## Homo sapiens COX4I1 – Cytochrome c oxidase subunit 4 isoform 1, mitochondrial (entries 1 to 243 of 1218)

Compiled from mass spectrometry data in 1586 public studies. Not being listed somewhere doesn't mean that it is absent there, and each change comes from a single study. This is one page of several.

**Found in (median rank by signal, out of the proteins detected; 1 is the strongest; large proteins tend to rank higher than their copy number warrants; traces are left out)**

interventricular septum — no. 15 of 5400 (1 study)
induced hepatocytes — no. 45 of 5900 (1 study)
temporal cortex — no. 64 of 4800 (2 studies, 59 to 68)
occipital artery — no. 61 of 4200 (1 study)
right atrial appendage — no. 62 of 3900 (1 study)
myocardium — no. 53 of 2800 (1 study)
jejunal enterocytes — no. 79 of 6200 (1 study)
soleus muscle — no. 76 of 4700 (2 studies, 72 to 79)
cardiac organoids — no. 80 of 5200 (2 studies, 57 to 100)
KM12C cells — no. 98 of 6800 (1 study)
right ventricle myocardium — no. 62 of 2600 (1 study)
left atrium — no. 91 of 5300 (1 study)
OV231 cells — no. 110 of 7200 (1 study)
sensorimotor cortex — no. 74 of 3200 (1 study)
left ventricle — no. 94 of 5000 (5 studies, 44 to 170)
middle temporal gyrus — no. 77 of 3200 (1 study)
type 1 skeletal muscle fibers — no. 59 of 1900 (1 study)
transplanted colon organoids — no. 94 of 4700 (1 study)
left ventricle myocardium — no. 76 of 2700 (3 studies, 22 to 92)
bile duct — no. 100 of 4600 (1 study)
heart — no. 74 of 2400 (6 studies, 24 to 140)
colon goblet cells — no. 130 of 6800 (1 study)
H1944 cells — no. 81 of 2700 (1 study)
type 2 skeletal muscle fibers — no. 69 of 1900 (1 study)
temporal artery — no. 110 of 4200 (1 study)
right atrium — no. 120 of 5200 (2 studies, 100 to 140)
brainstem — no. 110 of 4000 (1 study)
heart left ventricle — no. 97 of 3100 (5 studies, 48 to 120)
cultured adipocytes — no. 140 of 6000 (1 study)
KM12SM cells — no. 150 of 6700 (1 study)
prostate tumor orthograft (Homo sapiens with Mus musculus) — no. 100 of 3000 (1 study)
leukemic stem/progenitor cells — no. 170 of 7800 (1 study)
muscle-tendon tissue — no. 110 of 3000 (1 study)
prostate cancer organoids — no. 170 of 7100 (1 study)
mobilized peripheral blood CD34+ cells — no. 180 of 8300 (1 study)
occipital cortex — no. 120 of 3800 (1 study)
left atrial appendage — no. 95 of 2200 (1 study)
liver metastasis — no. 170 of 7000 (1 study)
cerebral cortex — no. 150 of 5500 (5 studies, 75 to 260)
bone marrow — no. 130 of 3800 (2 studies, 82 to 170)
PEO1 cells — no. 170 of 6300 (1 study)
BT40 cells — no. 140 of 4600 (1 study)
kidney cortex — no. 150 of 4600 (2 studies, 88 to 200)
anterior lens capsule — no. 160 of 5500 (1 study)
CD4+ CAR-T cells — no. 160 of 5100 (1 study)
endothelial colony forming cells — no. 210 of 8300 (1 study)
MKN45 cells — no. 120 of 2400 (1 study)
pericytes (Homo sapiens with Severe acute respiratory syndrome coronavirus 2) — no. 190 of 6500 (1 study)
skeletal muscle fibers — no. 110 of 2200 (7 studies, 49 to 230)
JHOC-5 cells — no. 200 of 6900 (2 studies, 160 to 240)
Merkel cell carcinoma xenograft tumor (Homo sapiens with Mus musculus) — no. 250 of 11000 (1 study)
NUGC-4 cells — no. 120 of 2300 (1 study)
primary hepatocytes — no. 180 of 4900 (3 studies, 79 to 260)
MUTZ-3 cells — no. 170 of 4200 (1 study)
hippocampal graft (Homo sapiens with Mus musculus) — no. 230 of 7600 (1 study)
dentate gyrus — no. 180 of 4900 (1 study)
skeletal muscle — no. 120 of 2100 (17 studies, middle half 91 to 140)
patient-derived tumoroids — no. 220 of 6600 (1 study)
sperm — no. 140 of 2600 (9 studies, middle half 100 to 300)
astrocytes (Homo sapiens with Severe acute respiratory syndrome coronavirus 2) — no. 200 of 5600 (1 study)
H1975 cells — no. 150 of 3000 (1 study)
jejunal mucosa — no. 220 of 6400 (1 study)
adrenal gland — no. 210 of 6300 (3 studies, 150 to 220)
pericytes (Homo sapiens with Human immunodeficiency virus 1 with Severe acute respiratory syndrome coronavirus 2) — no. 220 of 6500 (1 study)
H1299 cells — no. 230 of 7300 (3 studies, 140 to 470)
nasal epithelium ALI culture (Homo sapiens with Severe acute respiratory syndrome coronavirus 2) — no. 180 of 4300 (1 study)
amniotic fluid cells — no. 140 of 2700 (1 study)
substantia nigra — no. 190 of 4800 (3 studies, 140 to 230)
astrocytes (Homo sapiens with Human immunodeficiency virus 1 with Severe acute respiratory syndrome coronavirus 2) — no. 210 of 5600 (1 study)
iPSC-derived cardiomyocytes — no. 190 of 4600 (8 studies, middle half 110 to 250)
BLM cells — no. 250 of 7700 (1 study)
pancreatic ductal adenocarcinoma xenograft (Homo sapiens with Mus musculus) — no. 150 of 2800 (1 study)
A549-ACE2 cells (Homo sapiens with Severe acute respiratory syndrome-related coronavirus) — no. 220 of 5700 (1 study)
SW1463 cells — no. 270 of 8600 (1 study)
colon — no. 190 of 4300 (8 studies, middle half 160 to 250)
ileum — no. 180 of 3500 (1 study)
meningioma — no. 140 of 2100 (1 study)
cardiac endothelial cells — no. 280 of 8400 (1 study)
brain endothelial cells — no. 280 of 8500 (1 study)
Panc 10.05 cells — no. 220 of 5500 (1 study)
KURAMOCHI cells — no. 220 of 5100 (1 study)
colon mucosa — no. 190 of 3700 (4 studies, 120 to 580)
lung endothelial cells — no. 290 of 8500 (1 study)
cardiac microtissue — no. 180 of 3300 (1 study)
kidney endothelial cells — no. 290 of 8500 (1 study)
KM12 cells — no. 240 of 5500 (2 studies, 100 to 370)
pericytes — no. 260 of 6500 (1 study)
CD8+ CAR-T cells — no. 260 of 6400 (1 study)
AC16 cells — no. 260 of 6500 (2 studies, 190 to 330)
ascending colon — no. 150 of 2300 (1 study)
head and neck squamous cell carcinoma tumor — no. 310 of 9200 (1 study)
Hep3B2.1-7 cells — no. 260 of 6600 (1 study)
H460 cells — no. 230 of 4800 (2 studies, 150 to 310)
OVSAHO cells — no. 230 of 5000 (1 study)
nasal epithelium ALI culture — no. 220 of 4300 (1 study)
AML blasts — no. 250 of 5800 (2 studies, 110 to 400)
pluripotent stem cells — no. 250 of 5600 (1 study)
liver endothelial cells — no. 310 of 8400 (1 study)
brain organoids (Homo sapiens with Oropouche virus) — no. 240 of 5200 (1 study)
prostate cancer cells — no. 230 of 4500 (4 studies, 160 to 710)
brain — no. 220 of 4300 (6 studies, 150 to 740)
cerebellum — no. 210 of 3700 (5 studies, 90 to 400)
HEL cells — no. 250 of 5500 (1 study)
SK-N-BE(2) cells — no. 280 of 6600 (2 studies, 160 to 400)
proximal tubular epithelial cells — no. 280 of 6400 (1 study)
gastric cancer cell lines — no. 300 of 7500 (1 study)
Calu-3 cells — no. 300 of 7400 (2 studies, 170 to 430)
AML cells — no. 270 of 5800 (4 studies, 92 to 440)
chronic lymphocytic leukemia cells — no. 220 of 3800 (3 studies, 130 to 700)
IGROV1 cells — no. 250 of 5200 (1 study)
hippocampus — no. 230 of 4100 (4 studies, 120 to 1600)
hESC-derived organoids — no. 300 of 7200 (1 study)
OVCAR-3 cells — no. 300 of 7300 (3 studies, 170 to 530)
microglia — no. 300 of 7200 (1 study)
telencephalic organoids — no. 280 of 5900 (1 study)
pancreatic cancer cells — no. 290 of 6300 (3 studies, 140 to 900)
MEG-01 cells — no. 310 of 7300 (2 studies, 220 to 400)
thoracic aorta — no. 300 of 6800 (1 study)
PL-21 cells — no. 280 of 5700 (1 study)
H441 cells — no. 330 of 7600 (3 studies, 330 to 780)
CuFi-5 cells — no. 230 of 3700 (1 study)
OMM2.3 cells — no. 220 of 3300 (1 study)
SD-1 cells — no. 290 of 5700 (1 study)
kidney tubules — no. 270 of 5000 (1 study)
HEK293A cells — no. 260 of 4400 (1 study)
iPSC-derived macrophages — no. 260 of 4500 (4 studies, 200 to 300)
gingival epithelial cells — no. 130 of 1100 (1 study)
RD cells — no. 350 of 7700 (2 studies, 320 to 380)
pancreatic β-like cell spheroids — no. 190 of 2400 (1 study)
induced neurons — no. 300 of 5900 (5 studies, 230 to 790)
colorectal adenoma — no. 290 of 5200 (2 studies, 250 to 320)
MOLM-13 cells — no. 280 of 4800 (4 studies, 260 to 970)
dermal lymphatic endothelial cells — no. 270 of 4600 (1 study)
rectal cancer — no. 250 of 4000 (1 study)
cultured cancer cells — no. 370 of 8300 (1 study)
SK-MEL-147 cells — no. 360 of 8000 (1 study)
ES-2 cells — no. 280 of 4800 (1 study)
HEK293 Flp-In cells — no. 370 of 8400 (1 study)
HD-MB03 cells — no. 270 of 4300 (2 studies, 240 to 300)
Flp-In T-REx 293 cells — no. 370 of 8300 (1 study)
MV4-11 cells — no. 330 of 6300 (6 studies, 200 to 370)
A549-ACE2 cells — no. 310 of 5700 (3 studies, 200 to 490)
HEK293T cells (Homo sapiens with Severe acute respiratory syndrome coronavirus 2) — no. 300 of 5200 (1 study)
SIG-M5 cells — no. 320 of 5800 (1 study)
valve interstitial cells — no. 360 of 7600 (1 study)
motor cortex — no. 230 of 3000 (1 study)
neurons — no. 320 of 5800 (1 study)
intrahepatic cholangiocarcinoma cell lines — no. 220 of 2700 (1 study)
cerebellar cortex — no. 160 of 1500 (1 study)
BE(2)-C cells — no. 310 of 5400 (2 studies, 170 to 450)
peripheral blood mononuclear cells — no. 320 of 5900 (5 studies, 210 to 1900)
ileal surface epithelium — no. 140 of 1100 (1 study)
SK-MEL-2 cells — no. 340 of 6600 (1 study)
prefrontal cortex — no. 170 of 1600 (3 studies, 96 to 1100)
imBMEP-A cells — no. 250 of 3500 (1 study)
HSC-6 cells — no. 240 of 3200 (1 study)
pelvis — no. 320 of 5400 (1 study)
N/TERT-1 keratinocytes — no. 360 of 6900 (1 study)
retina — no. 280 of 4100 (2 studies, 220 to 340)
NB1 cells — no. 400 of 8300 (2 studies, 300 to 490)
hepatocytes — no. 260 of 3500 (7 studies, 140 to 380)
SCC-25 cells — no. 250 of 3300 (1 study)
BT12 cells — no. 210 of 2400 (1 study)
SKM-1 cells — no. 340 of 6000 (1 study)
NCI-H660 cells — no. 420 of 9500 (1 study)
DKFZ-BT66 cells — no. 330 of 5700 (1 study)
double-positive cells — no. 330 of 5800 (1 study)
EOL-1 cells — no. 340 of 5900 (1 study)
SU-DIPGXIII cells — no. 220 of 2600 (1 study)
blood outgrowth endothelial cells — no. 410 of 8300 (1 study)
iPSC-derived cardiac cells — no. 370 of 6800 (1 study)
glioma stem cells — no. 380 of 7000 (3 studies, 260 to 830)
neural progenitor cells — no. 360 of 6500 (4 studies, 310 to 1000)
T-REx-293 cells — no. 380 of 7100 (2 studies, 300 to 460)
iPSC-derived dopaminergic neurons — no. 420 of 8800 (1 study)
lung adenocarcinoma cells — no. 380 of 7100 (2 studies, 350 to 410)
HepaRG cells — no. 210 of 2200 (3 studies, 120 to 410)
HT-29 cells — no. 380 of 7100 (6 studies, 300 to 1400)
A431 cells — no. 360 of 6200 (4 studies, 290 to 450)
RH36 cells — no. 300 of 4300 (1 study)
Huh7 cells — no. 380 of 6900 (13 studies, middle half 300 to 550)
thyroid gland — no. 290 of 4000 (3 studies, 270 to 550)
LGG275 astrocytoma cells — no. 330 of 5300 (1 study)
stem cell-derived islets — no. 310 of 4700 (1 study)
parietal cortex — no. 280 of 3700 (1 study)
MNT-1 cells — no. 350 of 5800 (2 studies, 170 to 530)
NIH:OVCAR-3 cells — no. 320 of 4900 (1 study)
OCI-AML5 cells — no. 360 of 5900 (1 study)
iPSC-derived microglia — no. 330 of 4800 (4 studies, 240 to 960)
U1 cells (Homo sapiens with Human immunodeficiency virus 1) — no. 380 of 6400 (1 study)
NT2 cells — no. 370 of 6100 (2 studies, 340 to 400)
liver spheroids — no. 290 of 3700 (2 studies, 240 to 340)
KG-1 cells — no. 370 of 6000 (1 study)
hepatocyte spheroids — no. 270 of 3200 (3 studies, 200 to 310)
22Rv1 cells — no. 340 of 5100 (9 studies, middle half 150 to 680)
vertebra bone marrow — no. 360 of 5400 (1 study)
LNCaP cells — no. 340 of 5000 (8 studies, middle half 270 to 580)
peripheral blood leukemia cells — no. 370 of 5600 (3 studies, 340 to 480)
RCC4 cells — no. 390 of 6300 (1 study)
WM239A cells — no. 410 of 7200 (1 study)
LUHMES cells — no. 340 of 4700 (2 studies, 310 to 360)
placental villi — no. 280 of 3200 (1 study)
SK-N-BE(2)-C cells — no. 340 of 4700 (1 study)
monocyte-derived macrophages — no. 310 of 3900 (10 studies, middle half 210 to 520)
143B cells — no. 330 of 4500 (1 study)
iPSC-derived cardiomyocyte differentiation culture — no. 330 of 4400 (1 study)
PNT1A cells — no. 370 of 5300 (1 study)
synovial membrane — no. 420 of 7000 (1 study)
ML-2 cells — no. 380 of 5800 (1 study)
OV81.2 cells — no. 430 of 7200 (1 study)
temporal lobe — no. 310 of 3800 (1 study)
A549 cells (Homo sapiens with Influenza A virus) — no. 430 of 7100 (4 studies, 160 to 980)
monocyte-derived mature dendritic cells (Homo sapiens with Human alphaherpesvirus 2) — no. 320 of 3900 (1 study)
OMM2.5 cells — no. 300 of 3400 (1 study)
iPSC-derived midbrain dopaminergic neurons — no. 420 of 6800 (2 studies, 300 to 540)
RPMI-8226 cells — no. 360 of 4900 (3 studies, 200 to 360)
trophectoderm-like cells — no. 480 of 8600 (1 study)
ERα-CALUX cells — no. 350 of 4700 (1 study)
hematopoietic stem cells — no. 300 of 3500 (1 study)
CaOV3 cells — no. 360 of 5000 (1 study)
pancreatic tumor epithelium — no. 290 of 3200 (1 study)
C3A cells — no. 300 of 3400 (1 study)
medulloblastoma tumor — no. 470 of 8300 (1 study)
prostate — no. 350 of 4700 (2 studies, 320 to 390)
pelvis bone marrow — no. 380 of 5500 (1 study)
Purkinje cells — no. 300 of 3400 (1 study)
BeWo b30 cells — no. 330 of 4000 (1 study)
dorsolateral prefrontal cortex — no. 280 of 2800 (1 study)
kidney — no. 270 of 2700 (10 studies, middle half 120 to 430)
CD4+ T cells — no. 380 of 5200 (4 studies, 100 to 540)
A549 cells — no. 410 of 6200 (32 studies, middle half 340 to 740)
medulloblastoma — no. 460 of 7700 (2 studies, 450 to 470)
A549-ACE2 cells (Homo sapiens with Severe acute respiratory syndrome coronavirus 2) — no. 400 of 5700 (3 studies, 220 to 510)
293T cells (Homo sapiens with Severe acute respiratory syndrome coronavirus 2) — no. 460 of 7600 (1 study)
NCI-H2030 cells — no. 400 of 5600 (2 studies, 280 to 510)
neural stem cells — no. 490 of 8400 (2 studies, 280 to 700)
CD4+CCR6+ T cells — no. 380 of 5000 (1 study)
LS174T cells — no. 370 of 4700 (2 studies, 190 to 540)
HCT-15 cells — no. 410 of 5900 (2 studies, 380 to 440)
placental villi (Homo sapiens with Zika virus) — no. 300 of 3200 (1 study)
KG-1a cells — no. 420 of 6000 (1 study)
OCI-AML2 cells — no. 390 of 5200 (2 studies, 370 to 410)
differentiated neural progenitor cells — no. 420 of 5900 (1 study)